Title: TP53BP1 TP53-binding protein 1 in Homo sapiens (entries 1 to 274 of 1374)

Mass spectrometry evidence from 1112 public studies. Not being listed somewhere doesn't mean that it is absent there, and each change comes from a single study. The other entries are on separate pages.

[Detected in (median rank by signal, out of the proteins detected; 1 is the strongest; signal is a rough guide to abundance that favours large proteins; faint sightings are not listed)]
iPSC-derived neural cells  no. 46 of 8300 (1 study)
iPSC-derived neuronal cells  no. 54 of 7600 (1 study)
mammary xenograft tumor (Homo sapiens with Mus musculus)  no. 81 of 8100 (1 study)
iPSC-derived retinal pigment epithelium  no. 120 of 7600 (1 study)
ovarian clear cell carcinoma cells  no. 160 of 6100 (1 study)
LM2 cells  no. 190 of 7400 (1 study)
fibroblasts (Homo sapiens with Murine respirovirus)  no. 200 of 7300 (1 study)
embryoid bodies  no. 200 of 7200 (1 study)
KBM-7 cells  no. 230 of 7500 (1 study)
TT cells  no. 270 of 8100 (1 study)
HFFF2 cells  no. 260 of 6700 (1 study)
gingival fibroblasts (Homo sapiens with Human alphaherpesvirus 1)  no. 250 of 5200 (1 study)
K029A cells  no. 290 of 6600 (1 study)
renal proximal tubular epithelial cells  no. 310 of 7500 (1 study)
renal proximal tubular epithelial cells (Homo sapiens with BK polyomavirus)  no. 330 of 7500 (1 study)
BT-20 cells  no. 350 of 8100 (1 study)
tumor  no. 320 of 6200 (1 study)
pluripotent stem cell-derived neurons  no. 260 of 4100 (1 study)
medulloblastoma  no. 350 of 7700 (2 studies, 310 to 400)
MCF7 and T47D cells  no. 360 of 7400 (1 study)
mesangial cells  no. 340 of 6800 (1 study)
GSC456 glioblastoma stem cells  no. 350 of 7000 (1 study)
1BR3-hTERT cells  no. 370 of 7400 (1 study)
TEX cells  no. 360 of 6800 (1 study)
SNU-C5 cells (Homo sapiens with Escherichia coli)  no. 430 of 9100 (1 study)
medulloblastoma tumor  no. 420 of 8300 (1 study)
NCI-H929 cells  no. 430 of 8500 (1 study)
MRC-5 cells (Homo sapiens with Simian adenovirus Y25 with Severe acute respiratory syndrome coronavirus 2)  no. 360 of 5900 (1 study)
cortical plate  no. 240 of 2600 (1 study)
SNU-C5 cells  no. 430 of 8000 (1 study)
HLE-B3 cells  no. 330 of 4600 (1 study)
urothelial cells (Homo sapiens with BK polyomavirus)  no. 430 of 7500 (1 study)
HCCLM3 cells  no. 390 of 5800 (1 study)
urothelial cells  no. 440 of 7500 (1 study)
1411H cells  no. 240 of 2100 (1 study)
pancreatic neuroendocrine neoplasm  no. 440 of 7000 (1 study)
testis  no. 410 of 5700 (1 study)
A549 cells (Homo sapiens with Simian adenovirus Y25 with Severe acute respiratory syndrome coronavirus 2)  no. 440 of 6400 (1 study)
neural stem cell spheroids  no. 290 of 2600 (1 study)
DKFZ-BT66 cells  no. 440 of 5700 (1 study)
KYSE-270 cells  no. 530 of 8300 (1 study)
iPSC-derived cortical neurons  no. 430 of 5500 (2 studies, 55 to 800)
lentoid bodies  no. 550 of 8700 (1 study)
JJN-3 cells  no. 540 of 8400 (1 study)
induced neurons  no. 470 of 5900 (5 studies, 390 to 1500)
CD4+ CAR-T cells  no. 440 of 5100 (1 study)
cultured breast cell line  no. 520 of 6900 (1 study)
retinal pigment epithelium  no. 530 of 7100 (1 study)
N/TERT-1 keratinocytes  no. 520 of 6900 (1 study)
NT2-D1 cells  no. 440 of 4800 (1 study)
451Lu cells  no. 400 of 4000 (1 study)
cervical squamous cell carcinoma cells  no. 500 of 6300 (1 study)
iPSC-derived cardioids  no. 440 of 4600 (1 study)
head and neck squamous cell carcinoma tumor  no. 640 of 9200 (1 study)
HaCaT cells (Homo sapiens with Human alphaherpesvirus 1)  no. 510 of 5800 (1 study)
HFFF-TERT fibroblasts  no. 560 of 6900 (2 studies, 290 to 830)
QH cells  no. 410 of 3500 (1 study)
HFFF-TERT fibroblasts (Homo sapiens with Vaccinia virus)  no. 610 of 6900 (2 studies, 320 to 910)
MOLT-4 cells  no. 560 of 5600 (2 studies, 380 to 740)
SCC13 cells  no. 490 of 4400 (1 study)
iPSC-derived podocytes  no. 440 of 3400 (1 study)
neurons  no. 570 of 5800 (1 study)
NCI-H1568 cells  no. 640 of 7200 (1 study)
1321N1 cells  no. 790 of 11000 (1 study)
HFFF-TERT fibroblasts (Homo sapiens with human cytomegalovirus)  no. 590 of 5800 (1 study)
ABC-1 cells  no. 460 of 3300 (1 study)
IGROV1 cells  no. 570 of 5200 (1 study)
kidney tubular epithelial cells  no. 760 of 9200 (1 study)
embryonic stem cells  no. 680 of 7100 (6 studies, 89 to 1900)
MEL202 R625G-DEG cells  no. 720 of 7900 (1 study)
D283 Med cells  no. 790 of 9600 (1 study)
cortical organoids  no. 560 of 4900 (4 studies, 110 to 1100)
NIH:OVCAR-3 cells  no. 570 of 4900 (1 study)
cancer cell lines  no. 690 of 6900 (2 studies, 230 to 1200)
NBL-S cells  no. 520 of 3900 (1 study)
iPSC-derived astrocytes (Homo sapiens with JC polyomavirus)  no. 740 of 7600 (1 study)
synovial membrane  no. 710 of 7000 (1 study)
A549-hACE2 cells  no. 700 of 6700 (1 study)
pancreatic cancer cell lines  no. 510 of 3500 (1 study)
TIG-3 cells  no. 710 of 6700 (1 study)
SW1710 cells  no. 440 of 2500 (1 study)
A549-hACE2 cells (Homo sapiens with Severe acute respiratory syndrome coronavirus 2)  no. 730 of 6700 (1 study)
Ewing sarcoma xenograft tumors (Homo sapiens with Mus musculus)  no. 670 of 5600 (1 study)
valve interstitial cells  no. 790 of 7600 (1 study)
midbrain organoids  no. 610 of 4400 (2 studies, 380 to 840)
SNU-423 cells  no. 760 of 6600 (1 study)
double-positive cells  no. 710 of 5800 (1 study)
RH36 cells  no. 610 of 4300 (1 study)
spleen  no. 540 of 3200 (1 study)
iPSC-derived cardiac cells  no. 790 of 6800 (1 study)
giant cell tumor of bone cells  no. 810 of 7000 (1 study)
NALM-6 cells  no. 870 of 8100 (1 study)
VM-Cub-1 cells  no. 470 of 2400 (1 study)
acute myeloid leukemia cells  no. 640 of 4300 (1 study)
NB1 cells  no. 890 of 8300 (2 studies, 110 to 1700)
hTERT RPE-1 cells  no. 820 of 7100 (3 studies, 280 to 1300)
astrocytes (Homo sapiens with Severe acute respiratory syndrome coronavirus 2)  no. 730 of 5600 (1 study)
KURAMOCHI cells  no. 700 of 5100 (1 study)
osteosarcoma cells  no. 830 of 7100 (1 study)
CHME3 cells  no. 610 of 3800 (1 study)
Hs 578T cells  no. 750 of 5600 (2 studies, 440 to 1100)
pericytes (Homo sapiens with Severe acute respiratory syndrome coronavirus 2)  no. 810 of 6500 (1 study)
HBLAK cells  no. 490 of 2400 (1 study)
DKFZ-BT40 cells  no. 760 of 5600 (1 study)
epithelium overlying fibroblastic foci  no. 500 of 2500 (1 study)
CD34+ hematopoietic stem/progenitor cells  no. 840 of 7000 (1 study)
astrocytes (Homo sapiens with Human immunodeficiency virus 1 with Severe acute respiratory syndrome coronavirus 2)  no. 760 of 5600 (1 study)
SU.86.86 cells  no. 900 of 7900 (1 study)
COR-L24 cells  no. 940 of 8500 (1 study)
CaOV3 cells  no. 720 of 5000 (1 study)
LS180 cells  no. 1100 of 11000 (1 study)
kidney organoids  no. 640 of 3800 (2 studies, 580 to 700)
NCI-H292 cells  no. 810 of 6000 (1 study)
SK-N-SH cells (Homo sapiens with Severe acute respiratory syndrome coronavirus 2)  no. 710 of 4600 (1 study)
fibroblasts (Homo sapiens with Human betaherpesvirus 5)  no. 870 of 6900 (1 study)
NCI-H838 cells  no. 590 of 3100 (1 study)
cortical neurons  no. 490 of 2200 (1 study)
T-ALL cells  no. 920 of 7500 (1 study)
SF188 cells  no. 560 of 2800 (1 study)
neural progenitor cells  no. 670 of 4000 (6 studies, 440 to 1100)
differentiated neural progenitor cells  no. 830 of 5900 (1 study)
SiHa cells (Homo sapiens with Human papillomavirus type 16)  no. 680 of 3900 (1 study)
CHP-212 cells  no. 470 of 1900 (1 study)
nasal mucosa  no. 690 of 4000 (1 study)
small airway  no. 570 of 2600 (1 study)
HK-2 cells (Homo sapiens with Severe acute respiratory syndrome coronavirus 2)  no. 740 of 4300 (1 study)
iPSC-derived astrocytes  no. 920 of 6800 (4 studies, 310 to 1500)
telencephalic organoids  no. 860 of 5900 (1 study)
SKOV3-IP1 cells  no. 890 of 6300 (1 study)
IMR-32 cells  no. 630 of 3200 (1 study)
RC-K8 cells  no. 1000 of 7800 (1 study)
pericytes (Homo sapiens with Human immunodeficiency virus 1 with Severe acute respiratory syndrome coronavirus 2)  no. 910 of 6500 (1 study)
ventricular zone  no. 580 of 2600 (1 study)
SK-OV-3 cells  no. 710 of 3900 (5 studies, 430 to 1100)
BE(2)-C cells  no. 850 of 5400 (2 studies, 620 to 1100)
choroid plexus organoids  no. 920 of 6300 (1 study)
iPSC-derived neurons  no. 960 of 6800 (6 studies, 320 to 1300)
hepatocyte-like cells  no. 680 of 3300 (1 study)
hESC-derived organoids  no. 1000 of 7200 (1 study)
SH-SY5Y cells  no. 1000 of 7100 (15 studies, middle half 920 to 1500)
Huh7 cells (Homo sapiens with MERS coronavirus)  no. 1000 of 6900 (1 study)
A2780 cells  no. 940 of 6100 (4 studies, 410 to 2700)
BT-549 cells  no. 930 of 5900 (4 studies, 850 to 1400)
naive pluripotent stem cells  no. 800 of 4300 (1 study)
neural stem cells  no. 1100 of 8400 (2 studies, 950 to 1300)
OVSAHO cells  no. 870 of 5000 (1 study)
iPSC-derived myoblasts  no. 940 of 5700 (1 study)
mesenchymal stem cells  no. 980 of 6300 (3 studies, 350 to 1700)
differentiated neurons  no. 700 of 3200 (1 study)
cerebral organoids  no. 940 of 5700 (8 studies, middle half 800 to 1100)
GAMG cells  no. 1000 of 7000 (2 studies, 760 to 1300)
Huh7 cells (Homo sapiens with SARS coronavirus)  no. 1000 of 6500 (1 study)
colon submucosa/wall  no. 690 of 3000 (1 study)
ERα-CALUX cells  no. 870 of 4700 (1 study)
pericytes  no. 1000 of 6500 (1 study)
LS1034 cells  no. 1100 of 7900 (1 study)
SK-MEL-28 cells  no. 1100 of 7000 (2 studies, 590 to 1600)
LM3 cells  no. 930 of 5300 (1 study)
BJ-5ta cells  no. 1000 of 6400 (1 study)
skin tumor  no. 1100 of 6500 (1 study)
PSN1 cells  no. 1200 of 8900 (1 study)
soleus muscle  no. 990 of 5800 (1 study)
SK-N-SH cells  no. 760 of 3300 (1 study)
hepatic progenitor cells  no. 760 of 3400 (1 study)
stem cell-derived cerebral organoids  no. 1000 of 5600 (1 study)
HFFF-TERT fibroblasts (Homo sapiens with Human betaherpesvirus 5)  no. 1100 of 7000 (2 studies, 490 to 1800)
A549 cells (Homo sapiens with Severe acute respiratory syndrome coronavirus 2)  no. 1000 of 6000 (2 studies, 750 to 1300)
peripheral blood leukocytes  no. 860 of 4100 (1 study)
Hep3B2.1-7 cells  no. 1100 of 6600 (1 study)
ES-2 cells  no. 950 of 4800 (1 study)
SK-N-SH cells (Homo sapiens with Japanese encephalitis virus)  no. 770 of 3200 (1 study)
hepatic stellate cells  no. 1100 of 6400 (1 study)
osteoblasts  no. 1200 of 7100 (1 study)
RERF-LC-KJ cells  no. 790 of 3300 (1 study)
brain organoids (Homo sapiens with Oropouche virus)  no. 1000 of 5200 (1 study)
prostate tumor orthograft (Homo sapiens with Mus musculus)  no. 770 of 3000 (1 study)
SK-N-BE(2) cells (Homo sapiens with Human alphaherpesvirus 3)  no. 1100 of 5600 (1 study)
Panc-1 cells  no. 1000 of 5300 (9 studies, middle half 310 to 1400)
VCaP cells  no. 1100 of 6300 (2 studies, 1000 to 1200)
SK-N-SH cells (Homo sapiens with West Nile virus)  no. 810 of 3200 (1 study)
astrocytes  no. 910 of 4000 (3 studies, 830 to 2000)
luminal progenitor cells  no. 1100 of 5800 (1 study)
peripheral blood AML blasts  no. 1100 of 5500 (1 study)
gastric cancer cell lines  no. 1300 of 7500 (1 study)
cardiac organoids  no. 1100 of 5200 (2 studies, 870 to 1200)
HMC3 cells  no. 1300 of 8100 (2 studies, 880 to 1800)
HSMM-C3 cells  no. 940 of 4100 (1 study)
pancreatic duct-like organoids  no. 1100 of 5200 (2 studies, 770 to 1300)
brainstem organoids  no. 810 of 3000 (1 study)
craniopharyngioma  no. 890 of 3600 (1 study)
A-498 cells  no. 1100 of 5300 (2 studies, 300 to 1900)
H4 cells  no. 1100 of 5100 (1 study)
H9 embryonic stem cells  no. 1000 of 4600 (1 study)
ovarian tumor  no. 1300 of 7300 (3 studies, 1100 to 3000)
hCMEC/D3 cells  no. 1100 of 5500 (2 studies, 910 to 1300)
HaCaT cells  no. 1100 of 5800 (5 studies, 480 to 2100)
NLF cells  no. 900 of 3600 (1 study)
MRC-5 cells  no. 1000 of 4700 (2 studies, 380 to 1700)
dental pulp stem cells  no. 1000 of 4400 (1 study)
T24 cells  no. 1100 of 5700 (3 studies, 420 to 1800)
dentate gyrus  no. 1100 of 4900 (1 study)
BT12 cells  no. 740 of 2400 (1 study)
SW1990 cells  no. 1300 of 7000 (1 study)
NT2 cells  no. 1200 of 6100 (2 studies, 820 to 1600)
Ewing sarcoma cells  no. 1300 of 7300 (1 study)
cancer-associated fibroblasts  no. 1300 of 6700 (2 studies, 920 to 1600)
brain microvascular endothelial cells  no. 1100 of 4900 (5 studies, 910 to 1600)
HUVEC  no. 1200 of 6300 (6 studies, 880 to 1900)
aortic endothelial cells  no. 1500 of 8600 (1 study)
urothelial tumor cells  no. 960 of 3700 (1 study)
PNT1A cells  no. 1100 of 5300 (1 study)
Caco-2 cells (Homo sapiens with Severe acute respiratory syndrome coronavirus 2)  no. 1100 of 5100 (4 studies, 910 to 1300)
induced pluripotent stem cells  no. 1300 of 7000 (20 studies, middle half 930 to 1700)
stem cell-derived cardiomyocyte aggregates  no. 990 of 4000 (1 study)
Patu-T cells  no. 830 of 2800 (1 study)
A673 cells  no. 1200 of 5900 (2 studies)
HT-29 cells  no. 1300 of 7100 (6 studies, 610 to 2000)
lung endothelial cells  no. 1500 of 8500 (1 study)
RD cells  no. 1400 of 7700 (2 studies, 1000 to 1800)
honeycomb cyst airway  no. 950 of 3500 (1 study)
RPE1 cells  no. 1100 of 4600 (3 studies, 1000 to 1800)
dermal microvascular endothelial cells  no. 1300 of 6700 (2 studies, 380 to 2200)
cultured cancer cells  no. 1500 of 8300 (1 study)
B cells  no. 1100 of 4900 (2 studies, 340 to 1900)
liver sinusoidal endothelial cells  no. 1300 of 6800 (1 study)
frontal lobe  no. 890 of 3000 (1 study)
brain endothelial cells  no. 1500 of 8500 (1 study)
AML blasts  no. 1200 of 5800 (2 studies, 1100 to 1400)
U2OS cells  no. 1200 of 5000 (19 studies, middle half 730 to 2000)
HPAC cells  no. 1100 of 4300 (2 studies, 720 to 1400)
MO3.13 cells  no. 680 of 1700 (2 studies, 250 to 1100)
urothelial tumoroids  no. 1000 of 3800 (1 study)
kidney endothelial cells  no. 1500 of 8500 (1 study)
OCI-Ly1 cells  no. 1500 of 7900 (1 study)
PEO1 cells  no. 1300 of 6300 (1 study)
endothelial colony forming cells  no. 1500 of 8300 (1 study)
iPSC-derived midbrain progenitor cells  no. 1400 of 6700 (1 study)
neuroblastoma cells  no. 880 of 2700 (2 studies, 760 to 990)
peripheral blood leukemia cells  no. 1300 of 5600 (3 studies, 880 to 1700)
liver endothelial cells  no. 1600 of 8400 (1 study)
U-87 MG cells  no. 1200 of 5200 (4 studies, 700 to 1700)
foreskin fibroblasts  no. 1200 of 5100 (2 studies, 500 to 2000)
iPSC-derived dopaminergic neurons  no. 1600 of 8800 (1 study)
OVCAR-8 cells  no. 1400 of 6300 (2 studies, 630 to 2100)
pancreatic islets  no. 1200 of 4700 (3 studies, 740 to 2600)
cardiac endothelial cells  no. 1600 of 8400 (1 study)
prostate cancer cells  no. 1600 of 8400 (2 studies, 900 to 2300)
JeKo-1 cells  no. 1300 of 5500 (1 study)
blood outgrowth endothelial cells  no. 1600 of 8300 (1 study)
hippocampal graft (Homo sapiens with Mus musculus)  no. 1600 of 7600 (1 study)
LGG275 astrocytoma cells  no. 1300 of 5300 (1 study)
A1847 cells  no. 1200 of 4400 (1 study)
HFF-1 cells (Homo sapiens with Human betaherpesvirus 5)  no. 1300 of 5100 (1 study)
fibroblasts  no. 1400 of 5700 (6 studies, 200 to 2000)
SUM159PT cells  no. 1300 of 5600 (6 studies, 680 to 3400)
trophoblast stem cells  no. 1300 of 5200 (2 studies, 310 to 2300)
PC-3 cells  no. 1400 of 6400 (9 studies, middle half 1200 to 2200)
granulosa cells  no. 1200 of 4000 (4 studies, 510 to 2000)
293T cells (Homo sapiens with Severe acute respiratory syndrome coronavirus 2)  no. 1600 of 7600 (1 study)
AML cells  no. 1400 of 5700 (3 studies, 1200 to 1700)
HCT116 cells  no. 1400 of 5600 (30 studies, middle half 940 to 1800)
BT40 cells  no. 1200 of 4600 (1 study)
Panc 10.05 cells  no. 1400 of 5500 (1 study)
HAP1 cells  no. 1500 of 7000 (11 studies, middle half 1200 to 1600)
RKO cells  no. 1400 of 5900 (7 studies, 940 to 2000)
C-28/I2 cells  no. 1100 of 3800 (1 study)
Ishikawa cells  no. 1400 of 5400 (2 studies, 1200 to 1500)
tumor pericytes  no. 1400 of 5600 (1 study)
AC16 cells (Homo sapiens with Severe acute respiratory syndrome coronavirus 2)  no. 1200 of 4400 (1 study)
paraganglioma  no. 1100 of 3500 (1 study)
ARPE-19 cells  no. 1500 of 6600 (2 studies, 770 to 2200)
synovial fibroblasts  no. 1200 of 4100 (2 studies, 930 to 1400)
nasal epithelium ALI culture  no. 1200 of 4300 (1 study)
MCF7-TR cells  no. 670 of 1300 (1 study)